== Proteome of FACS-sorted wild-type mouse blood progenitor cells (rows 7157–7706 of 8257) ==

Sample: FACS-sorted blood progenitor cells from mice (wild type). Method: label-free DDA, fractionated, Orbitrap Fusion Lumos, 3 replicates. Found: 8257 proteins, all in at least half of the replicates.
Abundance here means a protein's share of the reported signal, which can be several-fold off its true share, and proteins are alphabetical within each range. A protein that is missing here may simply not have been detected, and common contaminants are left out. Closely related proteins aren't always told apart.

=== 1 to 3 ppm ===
1700030K09Rik; 2410002F23Rik; 4921524J17Rik; 4931414P19Rik; 8430426H19Rik; A0A2I3BQ53; Abca3; Abhd14a; Abhd17b; Acyp2; Adam9; Adarb1; Adck5; Afdn; Aggf1; Agtpbp1; Akap5; Akt3; Aktip; Aldoc; Amz2; Anapc13; Angpt1; Ankib1.
Ankrd16; Antxr2; Aopep; Ap5b1; Ap5m1; Apba1; Apex2; Arhgap28; Arhgap32; Arhgap35; Arhgef11; Arhgef39; Arhgef5; Aspn; Asxl1; Atg14; Atn1; Atp9b; Atxn7; Atxn7l1; B4gat1; Bahd1; Bbip1; Bbs9.
BC094435; Bcat1; Bfar; Bltp2; Brip1os; Brwd1; Btbd1; Btbd2; C1rl; Cald1; Camk2a; Casd1; Cavin1; Ccdc15; Ccdc32; Ccdc69; Ccdc71l; Ccdc82; Ccne2; Ccpg1; Cd99l2; Cdc25a; Cdc42bpb; Cdc42ep3.
Cdh6; Cdkn1b; Cdkn2d; Cenpl; Cenpm; Cep126; Cep70; Cep85l; Cerk; Ces1d; Chml; Cinp; Cited2; Cnep1r1; Col1a1; Coq8a; Coro2b; Cox18; Crip2; Crlf2; Crls1; Csnk1g1; Csnk1g2; Ctdspl.
Cyth2; Cytip; Dcaf12; Dclre1c; Ddhd1; Depdc1b; Desi1; Dlk1; Dmgdh; Dock6; Dop1b; Dusp7; Dync2li1; Dynlt3; E2f5; E2f6; Ear2; Ebag9; Ebf3; Edem1; Eeig2; Efcab14; Elk3; Elmod2.
Eml1; Eml6; Enkd1; Eno2; Entpd1; Ephb2; Erdr1x; Erg28; Fam168a; Fam168b; Fbxl15; Fbxl17; Fbxo33; Fbxo46; Fbxw7; Fcgr1; Fdxacb1; Fer; Fgl2; Fmnl2; Fosl2; Foxred2; Fv1; Fzr1.
G2e3; Galnt4; Gapt; Gas2l3; Gas7; Gbp2; Gbp5; Gfod1; Gm14391; Gm20503; Gm20939; Gm5239; Gna14; Gnao1; Gpatch2; Gpatch2l; Gpr107; Gstm4; Gtf2h5; Gtf2ird1; Gtpbp6; H2-Ab1; Hdhd3; Heca.
Herpud2; Hexim2; Hipk1; Hivep1; Hlcs; Hnmt; Hspa1l; Hyal2; Ifi205a; Ifi207; Ift122; Ift27; Ift52; Il10rb; Inpp5k; Ippk; Iqsec2; Irs4; Itfg1; Itga9; Itpkc; Ivl; Josd2; Kbtbd8.
Kctd14; Kctd18; Kctd9; Kdelr2; Kdm6b; Kiaa0753; Kiaa1328; Kiaa1671; Kifap3; Klhdc10; Klhl42; Kmt5a; Kmt5b; Krcc1; Krt8; Lgalsl; Lrmda; Lrsam1; Lyrm7; Maged1; Malsu1; Man1c1; Map3k15; Marchf6.
Mark4; Mbd4; Mdm1; Meak7; Mef2a; Metap1d; Mettl23; Mettl25b; Mex3a; Mex3d; Mfsd1; Mgst3; Mib2; Mier2; Mindy2; Mpv17; Mrm2; Mterf2; Mtf1; Mtfmt; Mthfd2l; Mtnap1; Mus81; Myl6b.
Mylk3; Nabp1; Nbdy; Ncs1; Nedd9; Net1; Nfkbia; Nfkbie; Nhej1; Nmnat1; Nprl3; Ntaq1; Nudt18; Nudt8; Orai2; Osbpl3; Otc; P2rx7; Palld; Panx1; Paxx; Pbx3; Pcdh7; Pced1b.
Pcmtd2; Pdcd7; Pgpep1; Pigo; Pja1; Pkib; Pkp4; Pla2g12a; Plaat3; Plekhg5; Plekhj1; Plekho1; Pnpla2; Pold4; Polg2; Polh; Polr3gl; Pomgnt1; Pomt2; Pot1b; Ppcdc; Ppp1r13l; Ppt2; Prdm5.
Prelid3b; Prkce; Prr11; Prxl2b; Ptdss1; Pwwp2a; Pxmp4; RNA-directed DNA polymerase (Q61709); Gag protein (Q6YIY0); Uncharacterized protein C1orf198 homolog (Q8C3W1); Bombesin receptor-activated protein C6orf89 homolog (Q99KU6); Rab29; Rab2b; Rassf1; Rbm47; Rbpms2; Rc3h2; Rccd1; Rnf113a1; Rnf13; Rnf138; Rnf146; Rnf149; Rnf8.
Rnft1; Rpgr; Rpusd1; Sap30l; Saysd1; Scaper; Scmh1; Sec22a; Sema4b; Senp2; Serinc1; Sesn1; Sestd1; Sfmbt2; Sh2d5; Sh3bp5; Sigmar1; Sik2; Simc1; Sirt4; Slc10a7; Slc19a1; Slc25a25; Slc25a36.
Slc29a3; Slc35a1; Slc35a2; Slc5a6; Slc9a6; Smdt1; Smim26; Smim8; Smpd1; Smyd4; Snapc1; Snrnp35; Snrnp48; Sntb1; Snx11; Snx8; Socs6; Sorbs3; Sox13; Sp4; Sparc; Spire1; Spns3; Sprtn.
Sptbn2; Srrd; St3gal1; Stil; Stk17b; Ston2; Stxbp4; Svip; Swsap1; Sytl1; Tada2b; Taf13; Tasl; Tbc1d10a; Tbkbp1; Tcn2; Tcp11l1; Tfpi; Tgif1; Thbs4; Them4; Tifab; Tmed8; Tmem168.
Tmem175; Tmem177; Tmem192; Tmem205; Tmem39b; Tmub1; Tmub2; Tnfrsf1a; Tnfrsf1b; Top1mt; Tp53bp2; Traf4; Trappc14; Trem3; Trim8; Trpv2; Tulp3; Tusc1; Ubl3; Ublcp1; Ubxn8; Usp32; Usp46; Uvssa.
Wdcp; Xdh; Xrcc3; Ybey; Yipf6; Yju2b; Yod1; Zbtb10; Zbtb24; Zbtb48; Zbtb7b; Zdhhc17; Zdhhc6; Zfand3; Zfp1; Zfp1006; Zfp236; Zfp398; Zfp617; Zfp715; Zfp719; Zfp777; Zfp90; Zfp953.
Zfp960; Zfp984; Zhx3; Zmat5; Znf12; Znf250; Znf496; Znf639; Znf692; Znf704.

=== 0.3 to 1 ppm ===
2310061I04Rik; Adamtsl4; Adgb; Airim; Arid5a; Arid5b; Armc9; Ash1l.
B4galt7; C2cd2l; Carmil1; Ccnd1; Cers4; Cgrrf1; Chst14; Chsy1.
Cib1; Clec5a; Cox11; Cracr2a; Creld1; Csnk1e; Cyp4f3; Deaf1.
Dgkd; Dock9; Dph3; Dpy19l4; Ercc5; Exo5; Exoc6b; Faap24.
Fam53b; Fancb; Fbp1; Fbxo31; Fhip1b; Fhit; Flywch1; Garre1.
Gskip; Hinfp; Hivep2; Ifrd1; Kcnk6; Krt18; Lrp6; Mb.
MNCb-2990; Mon1a; Msantd4; Mterf1a/Mterf1b; Myo6; Mzb1; Ncbp2as2; Neil1.
Nudt15; Ogfod2; Ormdl3; Otud3; Pacrgl; Pawr; Pcgf2; Pcnx3.
Plp1; Plxdc2; Pomk; Ppm1k; Ppp1r15b; Ppp1r3d; Pprc1; Prelid1.
Pygm; Transmembrane protein C16orf54 homolog (Q8C708); Qsox1; R3hdm4; Rab28; Rab3ip; Rnf41; Selplg.
Sh3tc1; Slc20a2; Slc25a16; Slc25a19; Slc28a2; Slc36a1; Slc6a6; Slc9a8.
Slco4c1; Sntb2; Snx10; Styxl2; Tha1; Tnfaip2; Trim26; Tsc22d1.
Ulk3; Upf3a; Vamp2; Xk; Zbtb45; Zc3h12a; Zfhx3; Zfp472.
Zfp53; Zfp968; Zfyve21; Znf410.